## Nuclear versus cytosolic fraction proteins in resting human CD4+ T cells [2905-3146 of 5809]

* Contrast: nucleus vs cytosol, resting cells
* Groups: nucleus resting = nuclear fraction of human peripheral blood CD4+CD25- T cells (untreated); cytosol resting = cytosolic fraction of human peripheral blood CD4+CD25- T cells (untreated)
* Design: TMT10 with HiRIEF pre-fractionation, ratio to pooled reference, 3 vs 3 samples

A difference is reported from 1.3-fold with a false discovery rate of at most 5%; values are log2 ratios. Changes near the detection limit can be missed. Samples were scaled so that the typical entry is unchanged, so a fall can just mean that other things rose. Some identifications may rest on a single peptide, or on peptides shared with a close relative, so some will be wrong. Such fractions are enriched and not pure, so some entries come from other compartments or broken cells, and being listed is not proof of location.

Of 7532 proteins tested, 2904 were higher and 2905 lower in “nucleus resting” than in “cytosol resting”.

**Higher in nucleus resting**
* SETX, Probable helicase senataxin: +1.4, 3/3 agree
* GFER, FAD-linked sulfhydryl oxidase ALR: +1.4, 3/3 agree
* MRPL39, Large ribosomal subunit protein mL39: +1.4, 3/3 agree
* GTF2H1, General transcription factor IIH subunit 1: +1.4, 3/3 agree
* INPP5K, Inositol polyphosphate 5-phosphatase K: +1.4, 3/3 agree
* LSP1, Lymphocyte-specific protein 1: +1.4, 3/3 agree
* WDR24, GATOR2 complex protein WDR24: +1.4, 3/3 agree
* CCDC90B, Coiled-coil domain-containing protein 90B, mitochondrial: +1.4, 3/3 agree
* SELENOS, Selenoprotein S: +1.4, 3/3 agree
* GTPBP4, GTP-binding protein 4: +1.4, 3/3 agree
* EHHADH, Peroxisomal bifunctional enzyme: +1.4, 3/3 agree
* EEIG2, EEIG family member 2: +1.4, 3/3 agree
* EXOSC10, Exosome complex component 10: +1.4, 3/3 agree
* COX7A2, cytochrome c oxidase subunit 7A2: +1.4, 3/3 agree
* PTBP3, Polypyrimidine tract-binding protein 3: +1.4, 3/3 agree
* SEPHS1, Selenide, water dikinase 1: +1.4, 3/3 agree
* HM13, Signal peptide peptidase: +1.4, 3/3 agree
* SEC61A1, Protein transport protein Sec61 subunit alpha isoform 1: +1.4, 3/3 agree
* CCDC12, Coiled-coil domain-containing protein 12: +1.4, 3/3 agree
* IDH3A, isocitrate dehydrogenase 3 (NAD(+)) alpha: +1.4, 3/3 agree
* PTTG1IP, pituitary tumor-transforming 1 interacting protein: +1.4, 3/3 agree
* OAT, Ornithine aminotransferase, mitochondrial: +1.4, 3/3 agree
* ARL6IP6, ADP-ribosylation factor-like protein 6-interacting protein 6: +1.4, 3/3 agree
* TRAV10, T cell receptor alpha variable 10: +1.4, 2/2 agree
* MRPL51, Large ribosomal subunit protein mL51: +1.4, 3/3 agree
* PCBP3, Poly(rC)-binding protein 3: +1.4, 2/2 agree
* FARS2, Phenylalanine--tRNA ligase, mitochondrial: +1.4, 3/3 agree
* DOCK8, Dedicator of cytokinesis protein 8: +1.4, 3/3 agree
* MRPS31, Small ribosomal subunit protein mS31: +1.4, 3/3 agree
* RLIM, E3 ubiquitin-protein ligase RLIM: +1.4, 2/2 agree
* CDK7, Cyclin-dependent kinase 7: +1.4, 3/3 agree
* SRSF5, Serine/arginine-rich splicing factor 5: +1.4, 3/3 agree
* ASPH, Aspartyl/asparaginyl beta-hydroxylase: +1.4, 3/3 agree
* MOGS, mannosyl-oligosaccharide glucosidase: +1.4, 3/3 agree
* MYO1C, Unconventional myosin-Ic: +1.4, 3/3 agree
* SLC30A1, Proton-coupled zinc antiporter SLC30A1: +1.4, 3/3 agree
* RSBN1L, Lysine-specific demethylase RSBN1L: +1.4, 3/3 agree
* LRRC59, Leucine-rich repeat-containing protein 59: +1.4, 3/3 agree
* TCERG1, Transcription elongation regulator 1: +1.4, 3/3 agree
* NNT, NAD(P) transhydrogenase, mitochondrial: +1.4, 3/3 agree
* MRRF, Ribosome-recycling factor, mitochondrial: +1.4, 3/3 agree
* MRPL41, Large ribosomal subunit protein mL41: +1.4, 3/3 agree
* RNF121, E3 ubiquitin ligase RNF121: +1.4, 3/3 agree
* GRAMD1B, Protein Aster-B: +1.4, 2/2 agree
* SUGCT, Succinyl-CoA:glutarate CoA-transferase: +1.4, 2/2 agree
* TAP1, Antigen peptide transporter 1: +1.4, 3/3 agree
* ALKBH2, alkB homolog 2, alpha-ketoglutarate dependent dioxygenase: +1.4, 2/2 agree
* KIN, DNA/RNA-binding protein KIN17: +1.4, 3/3 agree
* SLC6A6, Sodium- and chloride-dependent taurine transporter: +1.4, 3/3 agree
* GPS2, G protein pathway suppressor 2: +1.4, 3/3 agree
* NRDE2, Nuclear exosome regulator NRDE2: +1.4, 3/3 agree
* ZNF830, Zinc finger protein 830: +1.4, 3/3 agree
* NSRP1, Nuclear speckle splicing regulatory protein 1: +1.4, 3/3 agree
* PTGER4, Prostaglandin E2 receptor EP4 subtype: +1.4, 2/2 agree
* CCNK, Cyclin-K: +1.4, 3/3 agree
* GOLGA8N, golgin A8 family member N: +1.4, 2/2 agree
* STBD1, Starch-binding domain-containing protein 1: +1.4, 3/3 agree
* PLCH1, 1-phosphatidylinositol 4,5-bisphosphate phosphodiesterase eta-1: +1.4, 3/3 agree
* ACTL6A, Actin-like protein 6A: +1.4, 3/3 agree
* TNFSF8, tumor necrosis factor superfamily member 8: +1.4, 2/2 agree
* OSBPL8, Oxysterol-binding protein-related protein 8: +1.4, 3/3 agree
* PET100, PET100 homolog: +1.4, 2/2 agree
* MED19, mediator complex subunit 19: +1.4, 3/3 agree
* ZNF213, Zinc finger protein 213: +1.4, 3/3 agree
* BATF, Basic leucine zipper transcriptional factor ATF-like: +1.4, 2/2 agree
* MGME1, Mitochondrial genome maintenance exonuclease 1: +1.4, 3/3 agree
* HSD17B11, hydroxysteroid 17-beta dehydrogenase 11: +1.4, 3/3 agree
* SS18, Protein SSXT: +1.4, 3/3 agree
* SYNE3, Nesprin-3: +1.4, 3/3 agree
* TMED2, Transmembrane emp24 domain-containing protein 2: +1.4, 3/3 agree
* HACD2, Very-long-chain (3R)-3-hydroxyacyl-CoA dehydratase 2: +1.4, 3/3 agree
* SLC35F6, Solute carrier family 35 member F6: +1.4, 3/3 agree
* NDUFB5, NADH dehydrogenase [ubiquinone] 1 beta subcomplex subunit 5, mitochondrial: +1.4, 3/3 agree
* GHITM, Growth hormone-inducible transmembrane protein: +1.4, 3/3 agree
* PNPLA6, patatin like phospholipase domain containing 6: +1.4, 3/3 agree
* HTRA2, Serine protease HTRA2, mitochondrial: +1.4, 3/3 agree
* TMEM41B, Transmembrane protein 41B: +1.4, 3/3 agree
* LUC7L3, Luc7-like protein 3: +1.4, 3/3 agree
* ALDH3A2, aldehyde dehydrogenase 3 family member A2: +1.4, 3/3 agree
* CDK9, Cyclin-dependent kinase 9: +1.4, 3/3 agree
* ATP5J2-PTCD1, ATP5J2-PTCD1 readthrough: +1.4, 3/3 agree
* QSOX1, Sulfhydryl oxidase 1: +1.4, 3/3 agree
* ACADSB, Short/branched chain specific acyl-CoA dehydrogenase, mitochondrial: +1.4, 3/3 agree
* TRAV8-3, T cell receptor alpha variable 8-3: +1.4, 3/3 agree
* HSD17B10, 3-hydroxyacyl-CoA dehydrogenase type-2: +1.3, 3/3 agree
* NUP50, Nuclear pore complex protein Nup50: +1.3, 3/3 agree
* SLC27A1, Long-chain fatty acid transport protein 1: +1.3, 3/3 agree
* ZNF668, Zinc finger protein 668: +1.3, 3/3 agree
* ZNF691, Zinc finger protein 691: +1.3, 3/3 agree
* TMCC3, Transmembrane and coiled-coil domain protein 3: +1.3, 2/2 agree
* SCOC, short coiled-coil protein: +1.3, 2/2 agree
* PDF, Peptide deformylase, mitochondrial: +1.3, 3/3 agree
* ASB7, Ankyrin repeat and SOCS box protein 7: +1.3, 2/2 agree
* TAF7, Transcription initiation factor TFIID subunit 7: +1.3, 3/3 agree
* RP9, Retinitis pigmentosa 9 protein: +1.3, 3/3 agree
* GZMB, granzyme B: +1.3, 2/2 agree
* CDK5RAP3, CDK5 regulatory subunit-associated protein 3: +1.3, 3/3 agree
* RPN1, Dolichyl-diphosphooligosaccharide--protein glycosyltransferase subunit 1: +1.3, 3/3 agree
* MRPL35, Large ribosomal subunit protein bL35m: +1.3, 3/3 agree
* FAM185A, Protein FAM185A: +1.3, 3/3 agree
* ZBTB7A, Zinc finger and BTB domain-containing protein 7A: +1.3, 3/3 agree
* MRPL53, Large ribosomal subunit protein mL53: +1.3, 3/3 agree
* SRRM1, Serine/arginine repetitive matrix protein 1: +1.3, 3/3 agree
* MRPS28, Small ribosomal subunit protein bS1m: +1.3, 3/3 agree
* NDUFA3, NADH dehydrogenase [ubiquinone] 1 alpha subcomplex subunit 3: +1.3, 3/3 agree
* SCARB2, Lysosome membrane protein 2: +1.3, 3/3 agree
* ELOVL5, Very long chain fatty acid elongase 5: +1.3, 3/3 agree
* FCF1, FCF1 rRNA-processing protein: +1.3, 3/3 agree
* ABCC5, ATP-binding cassette sub-family C member 5: +1.3, 3/3 agree
* MAN2A1, Alpha-mannosidase 2: +1.3, 3/3 agree
* LRRC8C, Volume-regulated anion channel subunit LRRC8C: +1.3, 3/3 agree
* ZCRB1, zinc finger CCHC-type and RNA binding motif containing 1: +1.3, 3/3 agree
* MSH3, DNA mismatch repair protein Msh3: +1.3, 3/3 agree
* LLGL2, LLGL scribble cell polarity complex component 2: +1.3, 3/3 agree
* COQ7, coenzyme Q7, hydroxylase: +1.3, 3/3 agree
* DDX56, Probable ATP-dependent RNA helicase DDX56: +1.3, 3/3 agree
* CRELD1, Protein disulfide isomerase CRELD1: +1.3, 3/3 agree
* MX2, Interferon-induced GTP-binding protein Mx2: +1.3, 3/3 agree
* MTIF2, Translation initiation factor IF-2, mitochondrial: +1.3, 3/3 agree
* ZMYM5, zinc finger MYM-type containing 5: +1.3, 2/2 agree
* THAP12, 52 kDa repressor of the inhibitor of the protein kinase: +1.3, 3/3 agree

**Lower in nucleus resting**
* GBE1, 1,4-alpha-glucan-branching enzyme: -1.7, 3/3 agree
* NHLRC2, NHL repeat-containing protein 2: -1.7, 3/3 agree
* MAPK14, Mitogen-activated protein kinase 14: -1.7, 3/3 agree
* ASDURF, ASNSD1 upstream open reading frame protein: -1.7, 3/3 agree
* RNASET2, ribonuclease T2: -1.7, 3/3 agree
* PSMD2, 26S proteasome non-ATPase regulatory subunit 2: -1.7, 3/3 agree
* PSMB4, Proteasome subunit beta type-4: -1.7, 3/3 agree
* PSMD6, 26S proteasome non-ATPase regulatory subunit 6: -1.7, 3/3 agree
* HEATR5B, HEAT repeat-containing protein 5B: -1.7, 3/3 agree
* PPAT, Amidophosphoribosyltransferase: -1.7, 3/3 agree
* NCK2, Cytoplasmic protein NCK2: -1.7, 3/3 agree
* PNPO, Pyridoxine-5'-phosphate oxidase: -1.7, 3/3 agree
* RAPGEF6, Rap guanine nucleotide exchange factor 6: -1.7, 3/3 agree
* RNF146, ring finger protein 146: -1.7, 3/3 agree
* BZW2, basic leucine zipper and W2 domains 2: -1.7, 3/3 agree
* RPS3, Small ribosomal subunit protein uS3: -1.7, 3/3 agree
* WDR37, WD repeat-containing protein 37: -1.7, 3/3 agree
* NFKBIE, NFKB inhibitor epsilon: -1.7, 3/3 agree
* PLEKHA2, Pleckstrin homology domain-containing family A member 2: -1.7, 3/3 agree
* ACO1, Cytoplasmic aconitate hydratase: -1.7, 3/3 agree
* DPP7, Dipeptidyl peptidase 2: -1.7, 3/3 agree
* EIF3C, Eukaryotic translation initiation factor 3 subunit C: -1.7, 3/3 agree
* DPP8, Dipeptidyl peptidase 8: -1.7, 3/3 agree
* NAA25, N-alpha-acetyltransferase 25, NatB auxiliary subunit: -1.7, 3/3 agree
* RAB3GAP1, Rab3 GTPase-activating protein catalytic subunit: -1.7, 3/3 agree
* ACBD6, Acyl-CoA-binding domain-containing protein 6: -1.7, 3/3 agree
* PTRHD1, Putative peptidyl-tRNA hydrolase PTRHD1: -1.7, 3/3 agree
* HSP90AB1, Heat shock protein HSP 90-beta: -1.7, 3/3 agree
* CSTB, Cystatin-B: -1.7, 3/3 agree
* SETD7, SET domain containing lysine methyltransferase 7: -1.7, 3/3 agree
* TRIM21, E3 ubiquitin-protein ligase TRIM21: -1.7, 3/3 agree
* POTEJ, POTE ankyrin domain family member J: -1.7, 3/3 agree
* PACSIN1, protein kinase C and casein kinase substrate in neurons 1: -1.7, 2/2 agree
* BLOC1S5, Biogenesis of lysosome-related organelles complex 1 subunit 5: -1.7, 3/3 agree
* NAA80, N-alpha-acetyltransferase 80: -1.7, 3/3 agree
* PRKCE, Protein kinase C epsilon type: -1.7, 3/3 agree
* STK38, Serine/threonine-protein kinase 38: -1.7, 3/3 agree
* VCPKMT, Protein N-lysine methyltransferase METTL21D: -1.6, 3/3 agree
* EIF5B, Eukaryotic translation initiation factor 5B: -1.6, 3/3 agree
* UBR2, E3 ubiquitin-protein ligase UBR2: -1.6, 3/3 agree
* CBLB, Cbl proto-oncogene B: -1.6, 3/3 agree
* CHURC1, Protein Churchill: -1.6, 2/2 agree
* DNAJC9, DnaJ homolog subfamily C member 9: -1.6, 3/3 agree
* CAMK4, Calcium/calmodulin-dependent protein kinase type IV: -1.6, 3/3 agree
* NAA38, N(alpha)-acetyltransferase 38, NatC auxiliary subunit: -1.6, 3/3 agree
* DRG1, Developmentally-regulated GTP-binding protein 1: -1.6, 3/3 agree
* LGALS1, Galectin-1: -1.6, 3/3 agree
* PPP1R3E, Protein phosphatase 1 regulatory subunit 3E: -1.6, 2/2 agree
* PAAF1, Proteasomal ATPase-associated factor 1: -1.6, 3/3 agree
* SEC24D, Protein transport protein Sec24D: -1.6, 3/3 agree
* PTPA, Serine/threonine-protein phosphatase 2A activator: -1.6, 3/3 agree
* SAMSN1, SAM domain-containing protein SAMSN-1: -1.6, 3/3 agree
* POTEF, POTE ankyrin domain family member F: -1.6, 3/3 agree
* HPS3, BLOC-2 complex member HPS3: -1.6, 3/3 agree
* CCDC88B, Coiled-coil domain-containing protein 88B: -1.6, 3/3 agree
* PDCD5, Programmed cell death protein 5: -1.6, 3/3 agree
* STAMBPL1, AMSH-like protease: -1.6, 3/3 agree
* TRIP4, Activating signal cointegrator 1: -1.6, 3/3 agree
* NCKAP1L, Nck-associated protein 1-like: -1.6, 3/3 agree
* ILRUN, Protein ILRUN: -1.6, 3/3 agree
* KBTBD11, Kelch repeat and BTB domain-containing protein 11: -1.6, 3/3 agree
* COPS3, COP9 signalosome complex subunit 3: -1.6, 3/3 agree
* ARIH2, E3 ubiquitin-protein ligase ARIH2: -1.6, 3/3 agree
* COPS8, COP9 signalosome subunit 8: -1.6, 3/3 agree
* SNX18, Sorting nexin-18: -1.6, 3/3 agree
* AP1S1, AP-1 complex subunit sigma-1A: -1.6, 3/3 agree
* SAT2, spermidine/spermine N1-acetyltransferase family member 2: -1.6, 3/3 agree
* TRAFD1, TRAF-type zinc finger domain-containing protein 1: -1.6, 3/3 agree
* PDLIM2, PDZ and LIM domain protein 2: -1.6, 3/3 agree
* RPS12, Small ribosomal subunit protein eS12: -1.6, 3/3 agree
* RCAN3, Calcipressin-3: -1.6, 3/3 agree
* FABP5, Fatty acid-binding protein 5: -1.6, 3/3 agree
* ZFAND2B, zinc finger AN1-type containing 2B: -1.6, 3/3 agree
* EXOC1, Exocyst complex component 1: -1.6, 3/3 agree
* RBSN, Rabenosyn-5: -1.6, 3/3 agree
* COPS4, COP9 signalosome complex subunit 4: -1.6, 3/3 agree
* ARIH1, E3 ubiquitin-protein ligase ARIH1: -1.6, 3/3 agree
* CTSC, Dipeptidyl peptidase 1: -1.6, 3/3 agree
* UBR1, E3 ubiquitin-protein ligase UBR1: -1.6, 3/3 agree
* HDAC10, histone deacetylase 10: -1.6, 3/3 agree
* UBE2L6, Ubiquitin/ISG15-conjugating enzyme E2 L6: -1.6, 3/3 agree
* TYMP, Thymidine phosphorylase: -1.6, 3/3 agree
* NTAN1, Protein N-terminal asparagine amidohydrolase: -1.6, 3/3 agree
* HOOK1, Protein Hook homolog 1: -1.6, 3/3 agree
* MAP4K5, Mitogen-activated protein kinase kinase kinase kinase 5: -1.6, 3/3 agree
* GCH1, GTP cyclohydrolase 1: -1.6, 2/2 agree
* CHMP4A, charged multivesicular body protein 4A: -1.6, 3/3 agree
* CCDC25, Coiled-coil domain-containing protein 25: -1.6, 3/3 agree
* TXLNG, Gamma-taxilin: -1.6, 3/3 agree
* HMCES, Abasic site processing protein HMCES: -1.6, 3/3 agree
* COPB2, Coatomer subunit beta': -1.6, 3/3 agree
* TBC1D2, TBC1 domain family member 2A: -1.6, 3/3 agree
* FKBPL, FK506-binding protein-like: -1.6, 3/3 agree
* NBEAL2, Neurobeachin-like protein 2: -1.6, 3/3 agree
* ADRM1, Proteasomal ubiquitin receptor ADRM1: -1.6, 3/3 agree
* AMPD3, AMP deaminase 3: -1.6, 3/3 agree
* TBC1D17, TBC1 domain family member 17: -1.6, 3/3 agree
* TXLNA, Alpha-taxilin: -1.6, 3/3 agree
* PDXK, pyridoxal (pyridoxine, vitamin B6) kinase: -1.6, 3/3 agree
* IFI30, Gamma-interferon-inducible lysosomal thiol reductase: -1.6, 2/2 agree
* RASSF5, Ras association domain-containing protein 5: -1.6, 3/3 agree
* ELP3, Elongator complex protein 3: -1.6, 3/3 agree
* CHMP2A, Charged multivesicular body protein 2a: -1.6, 3/3 agree
* GSPT1, Eukaryotic peptide chain release factor GTP-binding subunit ERF3A: -1.6, 3/3 agree
* PRKD2, Serine/threonine-protein kinase D2: -1.6, 3/3 agree
* PHACTR4, Phosphatase and actin regulator 4: -1.6, 3/3 agree
* COMMD5, COMM domain-containing protein 5: -1.6, 3/3 agree
* AGFG1, Arf-GAP domain and FG repeat-containing protein 1: -1.6, 3/3 agree
* CUL1, Cullin-1: -1.6, 3/3 agree
* THADA, tRNA (32-2'-O)-methyltransferase regulator THADA: -1.6, 3/3 agree
* BRAT1, Integrator complex assembly factor BRAT1: -1.6, 3/3 agree
* CKS1B, CDC28 protein kinase regulatory subunit 1B: -1.6, 3/3 agree
* SORD, Sorbitol dehydrogenase: -1.6, 3/3 agree
* UBE2E1, ubiquitin conjugating enzyme E2 E1: -1.6, 2/2 agree
* BTBD2, BTB/POZ domain-containing protein 2: -1.6, 3/3 agree
* Mgu, Uroporphyrinogen-III synthase: -1.6, 3/3 agree
* HPF1, Histone PARylation factor 1: -1.6, 3/3 agree
* EIF2D, Eukaryotic translation initiation factor 2D: -1.6, 3/3 agree
* RANBP3, Ran-binding protein 3: -1.6, 3/3 agree
* EIF3F, eukaryotic translation initiation factor 3 subunit F: -1.6, 3/3 agree
* NUCKS1, Nuclear ubiquitous casein and cyclin-dependent kinase substrate 1: -1.6, 3/3 agree